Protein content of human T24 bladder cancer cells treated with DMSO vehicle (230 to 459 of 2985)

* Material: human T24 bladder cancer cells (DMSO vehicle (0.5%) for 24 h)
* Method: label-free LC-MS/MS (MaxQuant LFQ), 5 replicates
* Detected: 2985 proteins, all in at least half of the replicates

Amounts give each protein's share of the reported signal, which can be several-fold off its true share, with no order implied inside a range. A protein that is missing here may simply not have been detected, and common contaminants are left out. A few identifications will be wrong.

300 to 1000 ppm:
AARS1 (Alanine--tRNA ligase, cytoplasmic) [P49588]; ACAT1 (Acetyl-CoA acetyltransferase, mitochondrial) [P24752]; ACO2 (Aconitate hydratase, mitochondrial) [Q99798]; ACTA1/ACTC1/ACTG2/… (Actin, alpha skeletal muscle) [P68133]; ACTR3 (Actin-related protein 3) [P61158]; AIFM1 (Apoptosis-inducing factor 1, mitochondrial) [O95831]; AK2 (Adenylate kinase 2, mitochondrial) [P54819]; ALDH18A1 (Delta-1-pyrroline-5-carboxylate synthase) [P54886]; ANP32B (Acidic leucine-rich nuclear phosphoprotein 32 family member B) [Q92688]; ANXA3 (Annexin A3) [P12429]; AP2B1 (AP-2 complex subunit beta) [P63010]; ARPC2 (Actin-related protein 2/3 complex subunit 2) [O15144]; ARPC4 (Actin-related protein 2/3 complex subunit 4) [P59998]; ATIC (Bifunctional purine biosynthesis protein ATIC) [P31939]; ATP5F1C (ATP synthase F(1) complex subunit gamma, mitochondrial) [P36542]; ATP5PB (ATP synthase peripheral stalk subunit b, mitochondrial) [P24539]; ATP5PO (ATP synthase peripheral stalk subunit OSCP, mitochondrial) [P48047]; BCAP31 (B-cell receptor-associated protein 31) [P51572]; BSG (Basigin) [P35613]; C1QBP (Complement component 1 Q subcomponent-binding protein, mitochondrial) [Q07021]; CAD (Multifunctional protein CAD) [P27708]; CAND1 (Cullin-associated NEDD8-dissociated protein 1) [Q86VP6]; CAPZA1 (F-actin-capping protein subunit alpha-1) [P52907]; CAPZB (F-actin-capping protein subunit beta) [P47756]; CAVIN1 (Caveolae-associated protein 1) [Q6NZI2].
CD44 (CD44 antigen) [P16070]; CDK1 (Cyclin-dependent kinase 1) [P06493]; CHD4 (Chromodomain-helicase-DNA-binding protein 4) [Q14839]; COPA (Coatomer subunit alpha) [P53621]; COPB1 (Coatomer subunit beta) [P53618]; COPG1 (Coatomer subunit gamma-1) [Q9Y678]; CORO1C (Coronin-1C) [Q9ULV4]; COTL1 (Coactosin-like protein) [Q14019]; CPNE1 (Copine-1) [Q99829]; CSNK2A1/CSNK2A3 (Casein kinase II subunit alpha) [P68400]; CTPS1 (CTP synthase 1) [P17812]; CYC1 (Cytochrome c1, heme protein, mitochondrial) [P08574]; DARS1 (Aspartate--tRNA ligase, cytoplasmic) [P14868]; DDB1 (DNA damage-binding protein 1) [Q16531]; DDX1 (ATP-dependent RNA helicase DDX1) [Q92499]; DDX17 (Probable ATP-dependent RNA helicase DDX17) [Q92841]; DEK (Protein DEK) [P35659]; DHX15 (ATP-dependent RNA helicase DHX15) [O43143]; DIAPH1 (Protein diaphanous homolog 1) [O60610]; ECHS1 (Enoyl-CoA hydratase, mitochondrial) [P30084]; EEF1B2 (Elongation factor 1-beta) [P24534]; EFTUD2 (116 kDa U5 small nuclear ribonucleoprotein component) [Q15029]; EIF2S1 (Eukaryotic translation initiation factor 2 subunit 1) [P05198]; EIF3A (Eukaryotic translation initiation factor 3 subunit A) [Q14152]; EIF3B (Eukaryotic translation initiation factor 3 subunit B) [P55884].
EIF3C/EIF3CL (Eukaryotic translation initiation factor 3 subunit C) [Q99613]; EIF3E (Eukaryotic translation initiation factor 3 subunit E) [P60228]; EIF3F (Eukaryotic translation initiation factor 3 subunit F) [O00303]; EIF3L (Eukaryotic translation initiation factor 3 subunit L) [Q9Y262]; EIF4A3 (Eukaryotic initiation factor 4A-III) [P38919]; EIF4G1 (Eukaryotic translation initiation factor 4 gamma 1) [Q04637]; ELAVL1 (ELAV-like protein 1) [Q15717]; EMD (Emerin) [P50402]; EPRS1 (Bifunctional glutamate/proline--tRNA ligase) [P07814]; ESYT1 (Extended synaptotagmin-1) [Q9BSJ8]; FABP5 (Fatty acid-binding protein 5) [Q01469]; FARSB (Phenylalanine--tRNA ligase beta subunit) [Q9NSD9]; FEN1 (Flap endonuclease 1) [P39748]; FH (Fumarate hydratase, mitochondrial) [P07954]; FKBP4 (Peptidyl-prolyl cis-trans isomerase FKBP4) [Q02790]; FLNC (Filamin-C) [Q14315]; FUBP1 (Far upstream element-binding protein 1) [Q96AE4]; G3BP1 (Ras GTPase-activating protein-binding protein 1) [Q13283]; GART (Trifunctional purine biosynthetic protein adenosine-3) [P22102]; GMPS (GMP synthase [glutamine-hydrolyzing]) [P49915]; GNAI2 (Guanine nucleotide-binding protein G(i) subunit alpha-2) [P04899]; GNAS (Guanine nucleotide-binding protein G(s) subunit alpha isoforms XLas) [Q5JWF2]; GNB1 (Guanine nucleotide-binding protein G(I)/G(S)/G(T) subunit beta-1) [P62873]; GSTO1 (Glutathione S-transferase omega-1) [P78417]; H1-5 (Histone H1.5) [P16401].
H2AC14/H2AC12/H2AJ/… (Histone H2A type 1-J) [Q99878]; H2BC18/H2BC12/H2BC13/… (Histone H2B type 2-F) [Q5QNW6]; HADHA (Trifunctional enzyme subunit alpha, mitochondrial) [P40939]; HARS1 (Histidine--tRNA ligase, cytoplasmic) [P12081]; HDLBP (Vigilin) [Q00341]; HNRNPA0 (Heterogeneous nuclear ribonucleoprotein A0) [Q13151]; HNRNPA3 (Heterogeneous nuclear ribonucleoprotein A3) [P51991]; HNRNPAB (Heterogeneous nuclear ribonucleoprotein A/B) [Q99729]; HNRNPF (Heterogeneous nuclear ribonucleoprotein F) [P52597]; HNRNPL (Heterogeneous nuclear ribonucleoprotein L) [P14866]; HNRNPR (Heterogeneous nuclear ribonucleoprotein R) [O43390]; HPRT1 (Hypoxanthine-guanine phosphoribosyltransferase) [P00492]; HSD17B4 (Peroxisomal multifunctional enzyme type 2) [P51659]; HSP90AB2P (Putative heat shock protein HSP 90-beta 2) [Q58FF8]; HSPA4 (Heat shock 70 kDa protein 4) [P34932]; HSPB1 (Heat shock protein beta-1) [P04792]; IARS1 (Isoleucine--tRNA ligase, cytoplasmic) [P41252]; ILF2 (Interleukin enhancer-binding factor 2) [Q12905]; ILF3 (Interleukin enhancer-binding factor 3) [Q12906]; IMMT (MICOS complex subunit MIC60) [Q16891]; IPO7 (Importin-7) [O95373]; ITGA3 (Integrin alpha-3) [P26006]; ITGB1 (Integrin beta-1) [P05556]; KARS1 (Lysine--tRNA ligase) [Q15046]; KTN1 (Kinectin) [Q86UP2].
LAP3 (Cytosol aminopeptidase) [P28838]; MAPRE1 (Microtubule-associated protein RP/EB family member 1) [Q15691]; MAT2A (S-adenosylmethionine synthase isoform type-2) [P31153]; MCM2 (DNA replication licensing factor MCM2) [P49736]; MCM3 (DNA replication licensing factor MCM3) [P25205]; MCM4 (DNA replication licensing factor MCM4) [P33991]; MCM6 (DNA replication licensing factor MCM6) [Q14566]; MCM7 (DNA replication licensing factor MCM7) [P33993]; MDH1 (Malate dehydrogenase, cytoplasmic) [P40925]; MIF (Macrophage migration inhibitory factor) [P14174]; MT-CO2 (Cytochrome c oxidase subunit 2) [P00403]; MTA2 (Metastasis-associated protein MTA2) [O94776]; MYBBP1A (Myb-binding protein 1A) [Q9BQG0]; MYH10 (Myosin-10) [P35580]; MYL12A/MYL12B (Myosin regulatory light chain 12A) [P19105]; NACA (Nascent polypeptide-associated complex subunit alpha) [Q13765]; NASP (Nuclear autoantigenic sperm protein) [P49321]; NCEH1 (Neutral cholesterol ester hydrolase 1) [Q6PIU2]; NIBAN2 (Protein Niban 2) [Q96TA1]; NPEPPS/NPEPPSL1 (Puromycin-sensitive aminopeptidase) [P55786]; NQO1 (NAD(P)H dehydrogenase [quinone] 1) [P15559]; NUDC (Nuclear migration protein nudC) [Q9Y266]; NUDT21 (Cleavage and polyadenylation specificity factor subunit 5) [O43809]; OLA1 (Obg-like ATPase 1) [Q9NTK5]; OTUB1 (Ubiquitin thioesterase OTUB1) [Q96FW1].
PAICS (Bifunctional phosphoribosylaminoimidazole carboxylase/phosphoribosylaminoimidazole succinocarboxamide synthetase) [P22234]; PARK7 (Parkinson disease protein 7) [Q99497]; PCBP1 (Poly(rC)-binding protein 1) [Q15365]; PDCD6IP (Programmed cell death 6-interacting protein) [Q8WUM4]; PEBP1 (Phosphatidylethanolamine-binding protein 1) [P30086]; PFAS (Phosphoribosylformylglycinamidine synthase) [O15067]; PFKP (ATP-dependent 6-phosphofructokinase, platelet type) [Q01813]; PHGDH (D-3-phosphoglycerate dehydrogenase) [O43175]; PLOD2 (Procollagen-lysine,2-oxoglutarate 5-dioxygenase 2) [O00469]; PPA1 (Inorganic pyrophosphatase) [Q15181]; PPP1CA (Serine/threonine-protein phosphatase PP1-alpha catalytic subunit) [P62136]; PRDX2 (Peroxiredoxin-2) [P32119]; PRDX6 (Peroxiredoxin-6) [P30041]; PRPF19 (Pre-mRNA-processing factor 19) [Q9UMS4]; PRPF8 (Pre-mRNA-processing-splicing factor 8) [Q6P2Q9]; PSMA1 (Proteasome subunit alpha type-1) [P25786]; PSMA6 (Proteasome subunit alpha type-6) [P60900]; PSMA7 (Proteasome subunit alpha type-7) [O14818]; PSMB5 (Proteasome subunit beta type-5) [P28074]; PSMC1 (26S proteasome regulatory subunit 4) [P62191]; PSMC2 (26S proteasome regulatory subunit 7) [P35998]; PSMC4 (26S proteasome regulatory subunit 6B) [P43686]; PSMC5 (26S proteasome regulatory subunit 8) [P62195]; PSMD1 (26S proteasome non-ATPase regulatory subunit 1) [Q99460]; PSMD11 (26S proteasome non-ATPase regulatory subunit 11) [O00231].
PSMD3 (26S proteasome non-ATPase regulatory subunit 3) [O43242]; PSMD6 (26S proteasome non-ATPase regulatory subunit 6) [Q15008]; PTGES3 (Prostaglandin E synthase 3) [Q15185]; QARS1 (Glutamine--tRNA ligase) [P47897]; RAB11B/RAB11A (Ras-related protein Rab-11B) [Q15907]; RAB14 (Ras-related protein Rab-14) [P61106]; RAC2 (Ras-related C3 botulinum toxin substrate 2) [P15153]; RAD50 (DNA repair protein RAD50) [Q92878]; RANBP1 (Ran-specific GTPase-activating protein) [P43487]; RARS1 (Arginine--tRNA ligase, cytoplasmic) [P54136]; RBBP4 (Histone-binding protein RBBP4) [Q09028]; RBM14 (RNA-binding protein 14) [Q96PK6]; RBMX (RNA-binding motif protein, X chromosome) [P38159]; RNH1 (Ribonuclease inhibitor) [P13489]; RPL10 (Large ribosomal subunit protein uL16) [P27635]; RPL12 (Large ribosomal subunit protein uL11) [P30050]; RPL13A (Large ribosomal subunit protein uL13) [P40429]; RPL14 (Large ribosomal subunit protein eL14) [P50914]; RPL15 (Large ribosomal subunit protein eL15) [P61313]; RPL17 (Large ribosomal subunit protein uL22) [P18621]; RPL18A (Large ribosomal subunit protein eL20) [Q02543]; RPL19 (Large ribosomal subunit protein eL19) [P84098]; RPL22 (Large ribosomal subunit protein eL22) [P35268]; RPL23 (Large ribosomal subunit protein uL14) [P62829]; RPL24 (Large ribosomal subunit protein eL24) [P83731].
RPL26/RPL26L1 (Large ribosomal subunit protein uL24) [P61254]; RPL27A (Large ribosomal subunit protein uL15) [P46776]; RPL28 (Large ribosomal subunit protein eL28) [P46779]; RPL30 (Large ribosomal subunit protein eL30) [P62888]; RPL34 (Large ribosomal subunit protein eL34) [P49207]; RPS11 (Small ribosomal subunit protein uS17) [P62280]; RPS12 (Small ribosomal subunit protein eS12) [P25398]; RPS14 (Small ribosomal subunit protein uS11) [P62263]; RPS15A (40S ribosomal protein S15a) [I3L246]; RPS20 (Small ribosomal subunit protein uS10) [P60866]; RPS23 (Small ribosomal subunit protein uS12) [P62266]; RPS27 (Small ribosomal subunit protein eS27) [P42677]; RPS5 (Small ribosomal subunit protein uS7) [P46782]; RPS6 (Small ribosomal subunit protein eS6) [P62753]; RRM1 (Ribonucleoside-diphosphate reductase large subunit) [P23921]; RTCB (RNA-splicing ligase RtcB homolog) [Q9Y3I0]; RUVBL1 (RuvB-like 1) [Q9Y265]; SDHA (Succinate dehydrogenase [ubiquinone] flavoprotein subunit, mitochondrial) [P31040]; SEC22B (Vesicle-trafficking protein SEC22b) [O75396]; SEPTIN2 (Septin-2) [Q15019]; SEPTIN9 (Septin-9) [Q9UHD8]; SF3A1 (Splicing factor 3A subunit 1) [Q15459]; SF3B1 (Splicing factor 3B subunit 1) [O75533]; SF3B3 (Splicing factor 3B subunit 3) [Q15393]; SLC25A3 (Solute carrier family 25 member 3) [Q00325].
SMC1A (Structural maintenance of chromosomes protein 1A) [Q14683]; SMC2 (Structural maintenance of chromosomes protein 2) [O95347]; SMC3 (Structural maintenance of chromosomes protein 3) [Q9UQE7]; SMC4 (Structural maintenance of chromosomes protein 4) [Q9NTJ3]; SNRNP200 (U5 small nuclear ribonucleoprotein 200 kDa helicase) [O75643]; SNRNP70 (U1 small nuclear ribonucleoprotein 70 kDa) [P08621]; SNRPD1 (Small nuclear ribonucleoprotein Sm D1) [P62314]; SPTBN1 (Spectrin beta chain, non-erythrocytic 1) [Q01082]; SRSF1 (Serine/arginine-rich splicing factor 1) [Q07955]; SRSF3 (Serine/arginine-rich splicing factor 3) [P84103]; SRSF6 (Serine/arginine-rich splicing factor 6) [Q13247]; SSB (Lupus La protein) [P05455]; ST13/ST13P4/ST13P5 (Hsc70-interacting protein) [P50502]; TMPO (Lamina-associated polypeptide 2, isoform alpha) [P42166]; TPD52L2 (Tumor protein D54) [O43399]; TPM4 (Tropomyosin alpha-4 chain) [P67936]; TPR (Nucleoprotein TPR) [P12270]; TPT1 (Translationally-controlled tumor protein) [P13693]; TUBB3 (Tubulin beta-3 chain) [Q13509]; TUBB6 (Tubulin beta-6 chain) [Q9BUF5]; TWF2 (Twinfilin-2) [Q6IBS0]; TXN (Thioredoxin) [P10599]; TXNDC5 (Thioredoxin domain-containing protein 5) [Q8NBS9]; UAP1 (UDP-N-acetylhexosamine pyrophosphorylase) [Q16222]; VPS35 (Vacuolar protein sorting-associated protein 35) [Q96QK1].
XPO1 (Exportin-1) [O14980]; XRN2 (5'-3' exoribonuclease 2) [Q9H0D6]; YBX1 (Y-box-binding protein 1) [P67809]; YWHAG (14-3-3 protein gamma) [P61981]; YWHAH (14-3-3 protein eta) [Q04917].